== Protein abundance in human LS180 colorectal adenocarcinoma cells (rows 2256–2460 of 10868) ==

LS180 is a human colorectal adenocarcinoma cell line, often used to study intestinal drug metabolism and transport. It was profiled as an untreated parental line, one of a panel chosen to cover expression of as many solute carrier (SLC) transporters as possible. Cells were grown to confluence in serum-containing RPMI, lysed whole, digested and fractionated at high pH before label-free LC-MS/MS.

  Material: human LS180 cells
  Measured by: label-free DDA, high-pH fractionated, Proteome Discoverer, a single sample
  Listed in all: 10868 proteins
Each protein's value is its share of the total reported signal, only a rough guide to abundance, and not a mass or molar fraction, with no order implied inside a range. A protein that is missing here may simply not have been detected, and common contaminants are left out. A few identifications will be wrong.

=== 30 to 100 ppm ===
Aladin (AAAS); L-aminoadipate-semialdehyde dehydrogenase-phosphopantetheinyl transferase (AASDHPPT); Alpha-aminoadipic semialdehyde synthase, mitochondrial (AASS); Phosphatidylserine lipase ABHD16A (ABHD16A); Golgi resident protein GCP60 (ACBD3); Acetyl-coenzyme A synthetase, cytoplasmic (ACSS2); Alpha-centractin (ACTR1A); Protein argonaute-2 (AGO2); Protein AHNAK2 (AHNAK2); A-kinase anchor protein 12 (AKAP12); Aldo-keto reductase family 7 member A3 (AKR7A3); Acidic leucine-rich nuclear phosphoprotein 32 family member E (ANP32E); Methylthioribulose-1-phosphate dehydratase (APIP); Brefeldin A-inhibited guanine nucleotide-exchange protein 3 (ARFGEF3); PRA1 family protein 3 (ARL6IP5); Actin-related protein 2/3 complex subunit 5-like protein (ARPC5L); Tether containing UBX domain for GLUT4 (ASPSCR1); Phospholipid-transporting ATPase VB (ATP10B); V-type proton ATPase subunit E 1 (ATP6V1E1); Late secretory pathway protein AVL9 homolog (AVL9); BAG family molecular chaperone regulator 5 (BAG5); Bromodomain adjacent to zinc finger domain protein 2A (BAZ2A); Biliverdin reductase A (BLVRA).
Flavin reductase (NADPH) (BLVRB); BolA-like protein 2 (BOLA2); Calcium-dependent secretion activator 1 (CADPS); Leukocyte surface antigen CD47 (CD47); Serine/threonine-protein kinase MRCK alpha (CDC42BPA); Centrosomal protein of 131 kDa (CEP131); Chromodomain-helicase-DNA-binding protein 1 (CHD1); Calcineurin B homologous protein 1 (CHP1); Chromosome transmission fidelity protein 18 homolog (CHTF18); Probable cytosolic iron-sulfur protein assembly protein CIAO1 (CIAO1); Cytochrome c oxidase assembly factor 7 (COA7); Conserved oligomeric Golgi complex subunit 7 (COG7); Conserved oligomeric Golgi complex subunit 8 (COG8); Crooked neck-like protein 1 (CRNKL1); CREB-regulated transcription coactivator 1 (CRTC1); Pre-mRNA-splicing factor CWC22 homolog (CWC22); DCN1-like protein 1 (DCUN1D1); Probable ATP-dependent RNA helicase DDX20 (DDX20); Probable ATP-dependent RNA helicase DDX52 (DDX52); Delta(24)-sterol reductase (DHCR24); ATP-dependent RNA helicase DHX33 (DHX33); Pre-mRNA-splicing factor ATP-dependent RNA helicase PRP16 (DHX38); Dedicator of cytokinesis protein 9 (DOCK9).
EARP and GARP complex-interacting protein 1 (EIPR1); Elongator complex protein 2 (ELP2); Band 4.1-like protein 1 (EPB41L1); Receptor tyrosine-protein kinase erbB-2 (ERBB2); Electron transfer flavoprotein-ubiquinone oxidoreductase, mitochondrial (ETFDH); Exocyst complex component 1 (EXOC1); Exocyst complex component 6 (EXOC6); Exocyst complex component 8 (EXOC8); Exosome complex component RRP45 (EXOSC9); Protein FAM83B (FAM83B); FAST kinase domain-containing protein 1, mitochondrial (FASTKD1); F-box only protein 22 (FBXO22); F-BAR domain only protein 2 (FCHO2); Formin-binding protein 1 (FNBP1); Formin-binding protein 4 (FNBP4); Forkhead box protein K1 (FOXK1); N-acetylgalactosamine kinase (GALK2); Polypeptide N-acetylgalactosaminyltransferase 2 (GALNT2); Polypeptide N-acetylgalactosaminyltransferase 5 (GALNT5); H/ACA ribonucleoprotein complex subunit 1 (GAR1); Transcriptional repressor p66-beta (GATAD2B); Glutamate--cysteine ligase regulatory subunit (GCLM); ADP-ribosylation factor-binding protein GGA1 (GGA1).
PDZ domain-containing protein GIPC1 (GIPC1); Glutathione peroxidase 2 (GPX2); General transcription factor 3C polypeptide 5 (GTF3C5); Guanylate kinase (GUK1); Glycogenin-1 (GYG1); Histidine--tRNA ligase, mitochondrial (HARS2); HEAT repeat-containing protein 5B (HEATR5B); E3 ubiquitin-protein ligase HERC2 (HERC2); Hydroxymethylglutaryl-CoA lyase, mitochondrial (HMGCL); Heat shock 70 kDa protein 14 (HSPA14); Iron-sulfur cluster assembly factor IBA57, mitochondrial (IBA57); Phosphatidylinositol 4,5-bisphosphate 5-phosphatase A (INPP5J); Inositol-3-phosphate synthase 1 (ISYNA1); Inositol-tetrakisphosphate 1-kinase (ITPK1); Kinesin-like protein KIFC1 (KIFC1); Ragulator complex protein LAMTOR3 (LAMTOR3); Lysocardiolipin acyltransferase 1 (LCLAT1); Lysophosphatidylcholine acyltransferase 1 (LPCAT1); Leucine-rich repeat-containing protein 58 (LRRC58); U6 snRNA-associated Sm-like protein LSm2 (LSM2); Putative RNA-binding protein Luc7-like 1 (LUC7L); Dual specificity mitogen-activated protein kinase kinase 1 (MAP2K1); Mitogen-activated protein kinase 3 (MAPK3).
MARCKS-related protein (MARCKSL1); Serine/threonine-protein kinase MARK2 (MARK2); Calcium uniporter protein, mitochondrial (MCU); Microsomal glutathione S-transferase 2 (MGST2); Melanoma inhibitory activity protein 2 (MIA2); Corrinoid adenosyltransferase MMAB (MMAB); MOB kinase activator 1B (MOB1B); Large ribosomal subunit protein uL18m (MRPL18); Large ribosomal subunit protein bL28m (MRPL28); Large ribosomal subunit protein mL43 (MRPL43); Large ribosomal subunit protein mL50 (MRPL50); Large ribosomal subunit protein mL62 (MRPL58); Small ribosomal subunit protein uS17m (MRPS17); Small ribosomal subunit protein mS25 (MRPS25); DNA mismatch repair protein Msh3 (MSH3); ATP synthase F(0) complex subunit 8 (MT-ATP8); Metaxin-1 (MTX1); Metaxin-2 (MTX2); Unconventional myosin-Vc (MYO5C); Nicotinate phosphoribosyltransferase (NAPRT); NADH dehydrogenase [ubiquinone] 1 alpha subcomplex subunit 7 (NDUFA7); NADH dehydrogenase [ubiquinone] iron-sulfur protein 7, mitochondrial (NDUFS7); NADH dehydrogenase [ubiquinone] iron-sulfur protein 8, mitochondrial (NDUFS8).
H/ACA ribonucleoprotein complex subunit 2 (NHP2); RNA-binding protein NOB1 (NOB1); U3 small nucleolar RNA-associated protein NOL7 (NOL7); NPC intracellular cholesterol transporter 1 (NPC1); 28S rRNA (cytosine-C(5))-methyltransferase (NSUN5); 5'-nucleotidase domain-containing protein 3 (NT5DC3); Cancer-related nucleoside-triphosphatase (NTPCR); Nucleoporin Nup43 (NUP43); Paladin (PALD1); 4'-phosphopantetheine phosphatase (PANK4); PEST proteolytic signal-containing nuclear protein (PCNP); Programmed cell death protein 5 (PDCD5); [Pyruvate dehydrogenase [acetyl-transferring]]-phosphatase 1, mitochondrial (PDP1); Pleckstrin-2 (PLEK2); Procollagen-lysine,2-oxoglutarate 5-dioxygenase 1 (PLOD1); Protein PML (PML); RNA-binding protein PNO1 (PNO1); GDP-fucose protein O-fucosyltransferase 1 (POFUT1); DNA-directed RNA polymerase I subunit RPA49 (POLR1E); DNA-directed RNA polymerases I, II, and III subunit RPABC3 (POLR2H); Peptidyl-prolyl cis-trans isomerase G (PPIG); Protein phosphatase 1A (PPM1A); Serine/threonine-protein phosphatase 4 catalytic subunit (PPP4C).
Serine/threonine-protein phosphatase 6 regulatory subunit 1 (PPP6R1); Phosphoribosyl pyrophosphate synthase-associated protein 2 (PRPSAP2); Protein PRRC2B (PRRC2B); Proteasome assembly chaperone 1 (PSMG1); Parathymosin (PTMS); Tyrosine-protein phosphatase non-receptor type 2 (PTPN2); Receptor-type tyrosine-protein phosphatase F (PTPRF); Nicotinate-nucleotide pyrophosphorylase [carboxylating] (QPRT); Glutamine and serine-rich protein 1 (QSER1); Rab11 family-interacting protein 1 (RAB11FIP1); Ras-related protein Rab-35 (RAB35); Rab3 GTPase-activating protein non-catalytic subunit (RAB3GAP2); RalBP1-associated Eps domain-containing protein 1 (REPS1); Chaperone Ric-8A (RIC8A); Receptor-interacting serine/threonine-protein kinase 1 (RIPK1); Rho-associated protein kinase 1 (ROCK1); RNA polymerase II-associated protein 3 (RPAP3); Large ribosomal subunit protein eL37 (RPL37); Ribonuclease P protein subunit p30 (RPP30); Regulation of nuclear pre-mRNA domain-containing protein 2 (RPRD2); Protein S100-A13 (S100A13); SR-related and CTD-associated factor 8 (SCAF8); Secretory carrier-associated membrane protein 1 (SCAMP1).
Protein sel-1 homolog 1 (SEL1L); Endophilin-B2 (SH3GLB2); Mitochondrial glutamate carrier 1 (SLC25A22); ADP/ATP translocase 3 (SLC25A6); Long-chain fatty acid transport protein 4 (SLC27A4); Small acidic protein (SMAP); Serine/threonine-protein kinase SMG1 (SMG1); Survival of motor neuron-related-splicing factor 30 (SMNDC1); Sorting nexin-3 (SNX3); Spatacsin (SPG11); Serine/threonine-protein kinase 24 (STK24); Antigen peptide transporter 2 (TAP2); TBC1 domain family member 9B (TBC1D9B); Serine/threonine-protein kinase TBK1 (TBK1); tRNA (guanine(6)-N(2))-methyltransferase THUMP3 (THUMPD3); TIP41-like protein (TIPRL); TATA element modulatory factor (TMF1); Tumor protein p53-inducible protein 11 (TP53I11); Tropomyosin alpha-1 chain (TPM1); Transformer-2 protein homolog alpha (TRA2A); Gamma-tubulin complex component 3 (TUBGCP3); Terminal uridylyltransferase 7 (TUT7); UDP-glucuronosyltransferase 1A1 (UGT1A1).
2-hydroxyacylsphingosine 1-beta-galactosyltransferase (UGT8); Regulator of nonsense transcripts 3B (UPF3B); Ubiquitin carboxyl-terminal hydrolase 19 (USP19); Ubiquitin carboxyl-terminal hydrolase 48 (USP48); Vacuolar protein sorting-associated protein 28 homolog (VPS28); WASH complex subunit 5 (WASHC5); WD repeat-containing protein 48 (WDR48); WD repeat-containing protein 74 (WDR74); WD repeat-containing protein 75 (WDR75); Serine/threonine-protein kinase WNK1 (WNK1); Exportin-4 (XPO4); Exportin-T (XPOT); Tyrosine--tRNA ligase, mitochondrial (YARS2); Synaptobrevin homolog YKT6 (YKT6); ATP-dependent zinc metalloprotease YME1L1 (YME1L1); YTH domain-containing family protein 2 (YTHDF2); Zinc finger MYM-type protein 2 (ZMYM2); BUB3-interacting and GLEBS motif-containing protein ZNF207 (ZNF207); Zinc finger protein 512 (ZNF512); Cytoplasmic 60S subunit biogenesis factor ZNF622 (ZNF622); Zinc finger protein 787 (ZNF787).